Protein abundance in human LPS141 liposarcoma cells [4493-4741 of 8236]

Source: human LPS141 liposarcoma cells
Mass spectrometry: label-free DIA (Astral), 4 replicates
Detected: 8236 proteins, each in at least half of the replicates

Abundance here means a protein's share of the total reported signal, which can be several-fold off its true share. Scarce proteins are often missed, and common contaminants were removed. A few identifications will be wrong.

Gene	Accession	Share (ppm)
TUBGCP6	Q96RT7	15
DAPK1	P53355	15
CPSF4	O95639	15
PIK3CD	O00329	15
ZYG11B	Q9C0D3	15
METTL16	Q86W50	15
KIF3A	Q9Y496	15
ZNF706	Q9Y5V0	15
TMEM167B	Q9NRX6	15
ABR	Q12979	15
IRF2	P14316	15
B4GALT7	Q9UBV7	15
TBPL1	P62380	15
TSPAN9	O75954	15
CYBRD1	Q53TN4	15
MORC3	Q14149	15
USP3	Q9Y6I4	15
LYRM2	Q9NU23	15
DBNL	Q9UJU6	15
SPAST	Q9UBP0	15
NANP	Q8TBE9	15
INTS6	Q9UL03	14
PRMT6	Q96LA8	14
ANAPC2	Q9UJX6	14
TNFAIP8	O95379	14
COL7A1	Q02388	14
ARHGAP12	Q8IWW6	14
RGS19	P49795	14
ACYP2	P14621	14
MRPL33	O75394	14
VPS35L	Q7Z3J2	14
DHX40	Q8IX18	14
ARMH3	Q5T2E6	14
ZNF24	P17028	14
MTMR6	Q9Y217	14
RNF123	Q5XPI4	14
TRMT5	Q32P41	14
COQ9	O75208	14
PRMT7	Q9NVM4	14
TMEM63B	Q5T3F8	14
PARP12	Q9H0J9	14
DCAKD	Q8WVC6	14
MTMR2	Q13614	14
GNE	Q9Y223	14
KIF14	Q15058	14
GMPR	P36959	14
CCDC167	Q9P0B6	14
AHDC1	Q5TGY3	14
ECT2	Q9H8V3	14
RNF220	Q5VTB9	14
AKAP1	Q92667	14
CFAP298	P57076	14
B3GLCT	Q6Y288	14
PRRC2B	Q5JSZ5	14
POLR3B	Q9NW08	14
HERC1	Q15751	14
VTI1A	Q96AJ9	14
COA6	Q5JTJ3	14
CUEDC2	Q9H467	14
ATAD3B	Q5T9A4	14
SNTB1	Q13884	14
CCDC85C	A6NKD9	14
SETD2	Q9BYW2	14
GALM	Q96C23	14
BCS1L	Q9Y276	14
RCC1L	Q96I51	14
XIAP	P98170	14
MRPL32	Q9BYC8	14
ABRAXAS1	Q6UWZ7	14
RNF126	Q9BV68	14
KIF21A	Q7Z4S6	14
POLR2M	P0CAP2	14
CUTA	O60888	14
BCAR3	O75815	14
MRPL35	Q9NZE8	14
RBBP9	O75884	14
UXT	Q9UBK9	14
RFX1	P22670	14
RAD1	O60671	14
TRMT1L	Q7Z2T5	14
TTI2	Q6NXR4	14
RBM7	Q9Y580	14
FYCO1	Q9BQS8	14
ATR	Q13535	14
BNIP2	Q12982	14
UAP1L1	Q3KQV9	14
CRYBG3	Q68DQ2	14
SERINC5	Q86VE9	14
PRKCB	P05771	14
CHID1	Q9BWS9	14
ERMP1	Q7Z2K6	14
NDUFB7	P17568	14
LEPROTL1	O95214	14
CFAP45	Q9UL16	14
MAFG	O15525	14
NDE1	Q9NXR1	14
ITPRIP	Q8IWB1	14
SLC19A1	P41440	14
SRD5A3	Q9H8P0	14
TUBGCP4	Q9UGJ1	14
VIPAS39	Q9H9C1	14
DCAF8	Q5TAQ9	14
SAP30	O75446	14
INTS7	Q9NVH2	14
SYTL4	Q96C24	14
DNMBP	Q6XZF7	14
EHMT1	Q9H9B1	14
PDPK1/PDPK2P	O15530	14
NKTR	P30414	14
C1orf198	Q9H425	14
USP13	Q92995	14
NSD2	O96028	14
ZNHIT6	Q9NWK9	14
HIF1AN	Q9NWT6	14
TRIM27	P14373	14
LIPA	P38571	14
DPH1	Q9BZG8	14
B4GALT1	P15291	14
C2CD5	Q86YS7	14
TGFB1	P01137	14
ETS1	P14921	14
COG7	P83436	14
MGME1	Q9BQP7	14
MASTL	Q96GX5	14
PEX16	Q9Y5Y5	14
CCZ1B/CCZ1	P86790	14
CLEC2B	Q92478	14
IGSF3	O75054	14
PM20D2	Q8IYS1	14
IFRD2	Q12894	14
ERCC3	P19447	14
PHACTR4	Q8IZ21	14
GMNN	O75496	14
ZNG1A/ZNG1B	Q9BRT8	14
RABEP1	Q15276	14
TAF5	Q15542	14
TCF3	P15923	14
MT-CYB	P00156	14
BIRC2	Q13490	14
RMC1	Q96DM3	14
XPC	Q01831	13
ITM2C	Q9NQX7	13
MCL1	Q07820	13
ATG3	Q9NT62	13
MID1	O15344	13
NEK6	Q9HC98	13
MGAT1	P26572	13
CHAC2	Q8WUX2	13
ZNF574	Q6ZN55	13
CLSPN	Q9HAW4	13
SLC26A6	Q9BXS9	13
RNGTT	O60942	13
R3HCC1	Q9Y3T6	13
NOL12	Q9UGY1	13
ELL	P55199	13
ZNHIT2	Q9UHR6	13
LLGL1	Q15334	13
NCBP2AS2	Q69YL0	13
PTPN3	P26045	13
EIF4ENIF1	Q9NRA8	13
MTERF3	Q96E29	13
NELFE	P18615	13
ZFC3H1	O60293	13
MAU2	Q9Y6X3	13
ZFYVE21	Q9BQ24	13
RARS2	Q5T160	13
SMYD3	Q9H7B4	13
EPN3	Q9H201	13
MGAT2	Q10469	13
ZMYND11	Q15326	13
PLBD2	Q8NHP8	13
RUSF1	Q96GQ5	13
MVK	Q03426	13
STARD7	Q9NQZ5	13
CERS5	Q8N5B7	13
GOLGA1	Q92805	13
PTAR1	Q7Z6K3	13
KMT2D	O14686	13
TXLNG	Q9NUQ3	13
MIDEAS	Q6PJG2	13
PIAS1	O75925	13
ERRFI1	Q9UJM3	13
CST3	P01034	13
CLGN	O14967	13
SIRT5	Q9NXA8	13
UXS1	Q8NBZ7	13
SPAG1	Q07617	13
ATXN7L3B	Q96GX2	13
EML3	Q32P44	13
METTL2B	Q6P1Q9	13
LIMD1	Q9UGP4	13
DENND10/DENND10P1	Q8TCE6	13
MIPEP	Q99797	13
AURKAIP1	Q9NWT8	13
MYO10	Q9HD67	13
PCCA	P05165	13
MFSD1	Q9H3U5	13
MTA3	Q9BTC8	13
LIN7A/LIN7C	O14910	13
DSCC1	Q9BVC3	13
ZNF428	Q96B54	13
THADA	Q6YHU6	13
ANO10	Q9NW15	13
PPT2	Q9UMR5	13
TTC38	Q5R3I4	13
TENT4B	Q8NDF8	13
AP4E1	Q9UPM8	13
TARBP2	Q15633	13
NOL8	Q76FK4	13
CDK12	Q9NYV4	13
PPP2R5A	Q15172	13
DERPC	P0CG12	13
CALCOCO2	Q13137	13
KIF20B	Q96Q89	13
CASK	O14936	13
FOXP4	Q8IVH2	13
HIKESHI	Q53FT3	13
PPP1R37	O75864	13
LCMT2	O60294	13
B4GALT3	O60512	13
TMEM223	A0PJW6	13
LOX	P28300	13
GULP1	Q9UBP9	13
AFG2B	Q9BVQ7	13
INTS8	Q75QN2	13
SMARCA2	P51531	13
FKBP7	Q9Y680	13
QRSL1	Q9H0R6	13
TCIRG1	Q13488	13
CBL	P22681	13
BCL2L13	Q9BXK5	13
RPS27A	P62979	13
MTFR1	Q15390	13
HTATIP2	Q9BUP3	13
AGRN	O00468	13
CEP43	O95684	13
GOLM2	Q6P4E1	13
TRMT13	Q9NUP7	13
TACC1	O75410	13
ZNF771	Q7L3S4	13
BRPF1	P55201	13
MKLN1	Q9UL63	13
JAK1	P23458	13
SOX2	P48431	13
DLGAP4	Q9Y2H0	13
RABEPK	Q7Z6M1	13
ADAM17	P78536	13
DUS2	Q9NX74	13
VPS37A	Q8NEZ2	13